Staphylococcus aureus SAOUHSC_00979 – N-acetyltransferase domain-containing protein

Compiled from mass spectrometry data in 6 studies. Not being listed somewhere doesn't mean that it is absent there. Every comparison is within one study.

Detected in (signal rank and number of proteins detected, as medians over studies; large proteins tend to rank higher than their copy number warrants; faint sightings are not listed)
cultured cells — rank 900 of 1600 (3 studies, 900 to 960)

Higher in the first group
Staphylococcus aureus USA300 JE2 strains grown in Mueller-Hinton broth | monensin-resistant mutant 1 vs susceptible parent strain | 1.4× (n=2)
Staphylococcus aureus USA300 JE2 strains grown in Mueller-Hinton broth | monensin-resistant mutant 2 vs susceptible parent strain | 1.5× (n=2)
Staphylococcus aureus NCTC 8325 cultures in exponential growth phase | 0.39 µM I16 vs DMSO, exponential phase | 2.3× (n=3)
Staphylococcus aureus NCTC 8325 cultures in exponential growth phase | 3.13 µM I16 vs DMSO, exponential phase | 2.3× (n=3)

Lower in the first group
Staphylococcus aureus cultures exposed to acidic DMEM | pknB deletion vs wild type | 1.6× (n=4)